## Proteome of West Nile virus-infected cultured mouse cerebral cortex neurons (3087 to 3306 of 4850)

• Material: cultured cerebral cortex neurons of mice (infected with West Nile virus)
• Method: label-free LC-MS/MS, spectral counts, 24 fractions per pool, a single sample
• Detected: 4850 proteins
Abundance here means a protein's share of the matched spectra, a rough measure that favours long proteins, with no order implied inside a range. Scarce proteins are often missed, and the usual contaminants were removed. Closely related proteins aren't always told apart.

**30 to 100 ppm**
• Alanine--tRNA ligase, mitochondrial (Aars2) [Q14CH7]
• Phospholipid-transporting ATPase ABCA3 (Abca3) [Q8R420]
• Abl interactor 2 (Abi2) [P62484]
• Tyrosine-protein kinase ABL2 (Abl2) [Q4JIM5]
• Acyl-CoA-binding domain-containing protein 5 (Acbd5) [Q5XG73]
• Aminoacylase-1 (Acy1) [Q99JW2]
• Axin interactor, dorsalization-associated protein (Aida) [Q8C4Q6]
• Archaemetzincin-2 (Amz2) [Q400C8]
• Protein angel homolog 2 (Angel2) [Q8K1C0]
• ADP-ribosylation factor 2 (Arf2) [Q8BSL7]
• Rho GTPase-activating protein 5 (Arhgap5) [P97393]
• ADP-ribosylation factor-like protein 15 (Arl15) [Q8BGR6]
• Serine-protein kinase ATM (Atm) [Q62388]
• Transcription regulator protein BACH2 (Bach2) [P97303]
• Breast cancer anti-estrogen resistance protein 1 (Bcar1) [Q61140]
• BRCA2 and CDKN1A-interacting protein (Bccip) [Q9CWI3]
• B-cell CLL/lymphoma 9-like protein (Bcl9l) [Q67FY2]
• BolA-like protein 1 (Bola1) [Q9D8S9]
• Integrator complex assembly factor BRAT1 (Brat1) [Q8C3R1]
• BRI3-binding protein (Bri3bp) [Q8BXV2]
• Phospholipid transfer protein C2CD2L (C2cd2l) [Q80X80]
• Cell adhesion molecule 1 (Cadm1) [Q8R5M8]
• Calcium/calmodulin-dependent protein kinase type 1D (Camk1d) [Q8BW96]
• Calcium/calmodulin-dependent protein kinase type IV (Camk4) [P08414]
• Guided entry of tail-anchored proteins factor CAMLG (Camlg) [P49070]
• Calpain-7 (Capn7) [Q9R1S8]
• Calcium-regulated heat stable protein 1 (Carhsp1) [Q9CR86]
• E3 ubiquitin-protein ligase CBL (Cbl) [P22682]
• E3 SUMO-protein ligase CBX4 (Cbx4) [O55187]
• Mitochondrial potassium channel (Ccdc51) [Q3URS9]
• Chromodomain-helicase-DNA-binding protein 1 (Chd1) [P40201]
• H(+)/Cl(-) exchange transporter 4 (Clcn4) [Q61418]
• CXADR-like membrane protein (Clmp) [Q8R373]
• CCR4-NOT transcription complex subunit 11 (Cnot11) [Q9CWN7]
• CCR4-NOT transcription complex subunit 7 (Cnot7) [Q60809]
• Protein canopy homolog 3 (Cnpy3) [Q9DAU1]
• Procollagen galactosyltransferase 1 (Colgalt1) [Q8K297]
• COMM domain-containing protein 3 (Commd3) [Q63829]
• COMM domain-containing protein 9 (Commd9) [Q8K2Q0]
• Ubiquinone biosynthesis protein COQ9, mitochondrial (Coq9) [Q8K1Z0]
• Heme A synthase COX15 (Cox15) [Q8BJ03]
• Carnitine O-acetyltransferase (Crat) [P47934]
• Cysteine and glycine-rich protein 2 (Csrp2) [P97314]
• NADH-cytochrome b5 reductase 1 (Cyb5r1) [Q9DB73]
• Cytochrome c, testis-specific (Cyct) [P00015]
• Cysteine and histidine-rich protein 1 (CYHR1_MOUSE)
• Cytohesin-3 (Cyth3) [O08967]
• mRNA-decapping enzyme 1A (Dcp1a) [Q91YD3]
• Probable ATP-dependent RNA helicase DDX47 (Ddx47) [Q9CWX9]
• Probable ATP-dependent RNA helicase DDX56 (Ddx56) [Q9D0R4]
• Disks large homolog 4 (Dlg4) [Q62108]
• DnaJ homolog subfamily A member 3, mitochondrial (Dnaja3) [Q99M87]
• DnaJ homolog subfamily B member 1 (Dnajb1) [Q9QYJ3]
• Deoxynucleotidyltransferase terminal-interacting protein 2 (Dnttip2) [Q8R2M2]
• Dipeptidyl peptidase 8 (Dpp8) [Q80YA7]
• Eukaryotic translation elongation factor 1 epsilon-1 (Eef1e1) [Q9D1M4]
• EH domain-containing protein 3 (Ehd3) [Q9QXY6]
• Interferon-induced, double-stranded RNA-activated protein kinase (Eif2ak2) [Q03963]
• Ectopic P granules protein 5 homolog (Epg5) [Q80TA9]
• Exosome complex component RRP4 (Exosc2) [Q8VBV3]
• Exostosin-like 3 (Extl3) [Q9WVL6]
• Protein FAM177A1 (Fam177a1) [Q8BR63]
• Protein FAM98A (Fam98a/Fam98b) [Q3TJZ6]
• Fatty acyl-CoA reductase 1 (Far1) [Q922J9]
• F-BAR domain only protein 2 (Fcho2) [Q3UQN2]
• FAD synthase (Flad1) [Q8R123]
• Formin-2 (Fmn2) [Q9JL04]
• Fibronectin type-III domain-containing protein 3A (Fndc3a) [Q8BX90]
• H/ACA ribonucleoprotein complex subunit 1 (Gar1) [Q9CY66]
• Guanylate-binding protein 2 (Gbp2) [Q9Z0E6]
• Glomulin (Glmn) [Q8BZM1]
• Mannose-1-phosphate guanylyltransferase catalytic subunit beta (Gmppb) [Q8BTZ7]
• Golgi-associated PDZ and coiled-coil motif-containing protein (Gopc) [Q8BH60]
• Golgi reassembly-stacking protein 1 (Gorasp1) [Q91X51]
• Glycerol-3-phosphate acyltransferase 4 (Gpat4) [Q8K2C8]
• Glypican-2 (Gpc2) [Q8BKV1]
• G-patch domain and KOW motifs-containing protein (Gpkow) [Q56A08]
• Protein Aster-A (Gramd1a) [Q8VEF1]
• G protein-coupled receptor kinase 6 (Grk6) [O70293]
• Glutathione synthetase (Gss) [P51855]
• General transcription factor IIF subunit 2 (Gtf2f2) [Q8R0A0]
• Protein HEXIM1 (Hexim1) [Q8R409]
• High mobility group nucleosome-binding domain-containing protein 3 (Hmgn3) [Q9DCB1]
• Protein Hook homolog 1 (Hook1) [Q8BIL5]
• Heparan sulfate 2-O-sulfotransferase 1 (Hs2st1) [Q8R3H7]
• 3-keto-steroid reductase/17-beta-hydroxysteroid dehydrogenase 7 (Hsd17b7) [O88736]
• Isoamyl acetate-hydrolyzing esterase 1 homolog (Iah1) [Q9DB29]
• Islet cell autoantigen 1-like protein (Ica1l) [Q3TY65]
• Iduronate 2-sulfatase (Ids) [Q08890]
• Integrator complex subunit 10 (Ints10) [Q8K2A7]
• Integrator complex subunit 14 (Ints14) [Q8R3P6]
• Integrator complex subunit 5 (Ints5) [Q8CHT3]
• Integrator complex subunit 8 (Ints8) [Q80V86]
• Integrator complex subunit 9 (Ints9) [Q8K114]
• Immunity-related GTPase family M protein 1 (Irgm1) [Q60766]
• Junction-mediating and -regulatory protein (Jmy) [Q9QXM1]
• Kelch repeat and BTB domain-containing protein 11 (Kbtbd11) [Q8BNW9]
• BTB/POZ domain-containing protein KCTD5 (Kctd5) [Q8VC57]
• Kelch-like ECH-associated protein 1 (Keap1) [Q9Z2X8]
• Serine beta-lactamase-like protein LACTB, mitochondrial (Lactb) [Q9EP89]
• Protein LLP homolog (Llph) [Q9D945]
• LIM and cysteine-rich domains protein 1 (Lmcd1) [Q8VEE1]
• Serine/threonine-protein kinase LMTK2 (Lmtk2) [Q3TYD6]
• E3 ubiquitin-protein ligase listerin (Ltn1) [Q6A009]
• Microtubule-associated protein 1 light chain 3 beta (Map1lc3b) [Q9CQV6]
• Mitogen-activated protein kinase 7 (Mapk7) [Q9WVS8]
• C-Jun-amino-terminal kinase-interacting protein 1 (Mapk8ip1) [Q9WVI9]
• E3 ubiquitin-protein ligase MARCHF5 (Marchf5) [Q3KNM2]
• MAP/microtubule affinity-regulating kinase 4 (Mark4) [Q8CIP4]
• Magnesium-dependent phosphatase 1 (Mdp1) [Q9D967]
• Mediator of RNA polymerase II transcription subunit 23 (Med23) [Q80YQ2]
• Mediator of RNA polymerase II transcription subunit 24 (Med24) [Q99K74]
• Hepatocyte growth factor receptor (Met) [P16056]
• E3 ubiquitin-protein ligase MGRN1 (Mgrn1) [Q9D074]
• Glutathione S-transferase 3, mitochondrial (Mgst3) [Q9CPU4]
• Metallophosphoesterase domain-containing protein 1 (Mpped1) [Q91ZG2]
• Large ribosomal subunit protein uL10m (Mrpl10) [Q3TBW2]
• Large ribosomal subunit protein uL11m (Mrpl11) [Q9CQF0]
• Protein MTSS 1 (Mtss1) [Q8R1S4]
• N-alpha-acetyltransferase 30 (Naa30) [Q8CES0]
• Neurocan core protein (Ncan) [P55066]
• Condensin complex subunit 2 (Ncaph) [Q8C156]
• Nuclear receptor coactivator 1 (Ncoa1) [P70365]
• Complex I intermediate-associated protein 30, mitochondrial (Ndufaf1) [Q9CWX2]
• NADH dehydrogenase [ubiquinone] 1 beta subcomplex subunit 4 (Ndufb4) [Q9CQC7]
• NADH dehydrogenase [ubiquinone] 1 beta subcomplex subunit 6 (Ndufb6) [Q3UIU2]
• Negative elongation factor D (Nelfcd) [Q922L6]
• Neuralized-like protein 4 (Neurl4) [Q5NCX5]
• Nuclear factor 1 A-type (Nfia) [Q02780]
• NFU1 iron-sulfur cluster scaffold homolog, mitochondrial (Nfu1) [Q9QZ23]
• Nucleolar complex protein 2 homolog (Noc2l) [Q9WV70]
• Cytosolic 5'-nucleotidase 3A (Nt5c3a) [Q9D020]
• Oxidation resistance protein 1 (Oxr1) [Q4KMM3]
• Protein kinase C and casein kinase substrate in neurons protein 2 (Pacsin2) [Q9WVE8]
• PALM2-AKAP2 fusion protein (Pakap) [O54931]
• Protein PAT1 homolog 1 (Patl1) [Q3TC46]
• Protein PBDC1 (Pbdc1) [Q9D0B6]
• mRNA (2'-O-methyladenosine-N(6)-)-methyltransferase (Pcif1) [P59114]
• Phosphatidylinositol 4-kinase type 2-alpha (Pi4k2a) [Q2TBE6]
• PRKCA-binding protein (Pick1) [Q62083]
• E3 ubiquitin-protein ligase Praja-1 (Pja1) [O55176]
• Plakophilin-4 (Pkp4) [Q68FH0]
• Plexin-A3 (Plxna3) [P70208]
• Phosphomannomutase 1 (Pmm1/Pmm2) [O35621]
• Phosphomannomutase 2 (Pmm2) [Q9Z2M7]
• Bifunctional polynucleotide phosphatase/kinase (Pnkp) [Q9JLV6]
• DNA-directed RNA polymerase II subunit RPB3 (Polr2c) [P97760]
• Peptidyl-prolyl cis-trans isomerase E (Ppie) [Q9QZH3]
• Protein phosphatase 1H (Ppm1h) [Q3UYC0]
• Serine/threonine-protein phosphatase 2A 55 kDa regulatory subunit B beta isoform (Ppp2r2b/Ppp2r2d/Ppp2r2c) [Q6ZWR4]
• Protein arginine N-methyltransferase 7 (Prmt7) [Q922X9]
• Pre-mRNA-splicing factor 38A (Prpf38a) [Q4FK66]
• Prothymosin alpha (Ptma) [P26350]
• Tyrosine-protein phosphatase non-receptor type 5 (Ptpn5) [P54830]
• UPF0461 protein C5orf24 homolog (Q80X32)
• Ester hydrolase C11orf54 homolog (Q91V76)
• Protein Njmu-R1 (Q9CYI0)
• Rab-3A-interacting protein (Rab3ip) [Q68EF0]
• Ras-related protein Rab-8A (Rab8a) [P55258]
• Ras-related protein Rab-9A (Rab9a) [Q9R0M6]
• Rab GTPase-binding effector protein 2 (Rabep2) [Q91WG2]
• RNA-binding protein 4 (Rbm4) [Q8C7Q4]
• Rabenosyn-5 (Rbsn) [Q80Y56]
• Ribosomal protein eL22-like 1 (Rpl22l1) [Q9D7S7]
• Regulation of nuclear pre-mRNA domain-containing protein 1A (Rprd1a) [Q8VDS4]
• Replication termination factor 2 (Rtf2) [Q99K95]
• SAP30-binding protein (Sap30bp) [Q02614]
• Secretory carrier-associated membrane protein 3 (Scamp3) [O35609]
• Secretogranin-3 (Scg3) [P47867]
• Selenoprotein F (Selenof) [Q9ERR7]
• Serpin B6 (Serpinb6) [Q60854]
• Histone-lysine N-methyltransferase SETDB1 (Setdb1) [O88974]
• SHC-transforming protein 3 (Shc3) [Q61120]
• Mitochondrial nicotinamide adenine dinucleotide transporter SLC25A51 (Slc25a51) [Q5HZI9]
• Proton-coupled zinc antiporter SLC30A9, mitochondrial (Slc30a9) [Q5IRJ6]
• Vesicular inhibitory amino acid transporter (Slc32a1) [O35633]
• Large neutral amino acids transporter small subunit 1 (Slc7a5) [Q9Z127]
• Pre-mRNA-splicing factor SLU7 (Slu7) [Q8BHJ9]
• Small nuclear ribonucleoprotein G (Snrpg) [P62309]
• Sorting nexin-5 (Snx5) [Q9D8U8]
• SPATS2-like protein (Spats2l) [Q91WJ7]
• SPRY domain-containing protein 7 (Spryd7) [Q3TFQ1]
• Squalene monooxygenase (Sqle) [P52019]
• Splicing regulatory glutamine/lysine-rich protein 1 (Srek1) [Q8BZX4]
• Serine/arginine-rich splicing factor 9 (Srsf9) [Q9D0B0]
• Succinate--CoA ligase [GDP-forming] subunit beta, mitochondrial (Suclg2) [Q9Z2I8]
• Phosphatidate cytidylyltransferase, mitochondrial (Tamm41) [Q3TUH1]
• TBC1 domain family member 17 (Tbc1d17) [Q8BYH7]
• Tubulin-specific chaperone cofactor E-like protein (Tbcel) [Q8C5W3]
• Serine/threonine-protein kinase TBK1 (Tbk1) [Q9WUN2]
• F-box-like/WD repeat-containing protein TBL1X (Tbl1x) [Q9QXE7]
• Transcription elongation factor A protein-like 3 (Tceal3/Tceal5) [Q8R0A5]
• Telomere length regulation protein TEL2 homolog (Telo2) [Q9DC40]
• Teneurin-3 (Tenm3) [Q9WTS6]
• Mitochondrial import inner membrane translocase subunit Tim10 (Timm10) [P62073]
• Translation machinery-associated protein 7 (Tma7) [Q8K003]
• Transmembrane protein 132A (Tmem132a) [Q922P8]
• Transmembrane protein 209 (Tmem209) [Q8BRG8]
• Trinucleotide repeat-containing gene 6B protein (Tnrc6b) [Q8BKI2]
• Torsin-1A-interacting protein 1 (Tor1aip1) [Q921T2]
• Trafficking protein particle complex subunit 5 (Trappc5) [Q9CQA1]
• tRNA (guanine(37)-N(1))-methyltransferase (Trmt5) [Q9D0C4]
• Tubulin beta-1 chain (Tubb1) [A2AQ07]
• Terminal uridylyltransferase 4 (Tut4) [B2RX14]
• Ubiquitin-like protein 5 (Ubl5) [Q9EPV8]
• UBX domain-containing protein 2B (Ubxn2b) [Q0KL01]
• Ubiquitin-fold modifier 1 (Ufm1) [P61961]
• Ufm1-specific protease 2 (Ufsp2) [Q99K23]
• Small subunit processome component 20 homolog (Utp20) [Q5XG71]
• U3 small nucleolar RNA-associated protein 6 homolog (Utp6) [Q8VCY6]
• Vesicle-associated membrane protein 4 (Vamp4) [O70480]
• Vacuolar protein sorting-associated protein 41 homolog (Vps41) [Q5KU39]
• WD repeat-containing protein 70 (Wdr70) [Q3TWF6]
• WD repeat-containing protein 81 (Wdr81) [Q5ND34]
• WD repeat-containing protein 91 (Wdr91) [Q7TMQ7]
• Exportin-6 (Xpo6) [Q924Z6]
• Zinc finger protein 292 (Zfp292) [Q9Z2U2]
• Zinc finger FYVE domain-containing protein 1 (Zfyve1) [Q810J8]
• Zinc finger MIZ domain-containing protein 1 (Zmiz1) [Q6P1E1]
• Zinc finger MYND domain-containing protein 11 (Zmynd11) [Q8R5C8]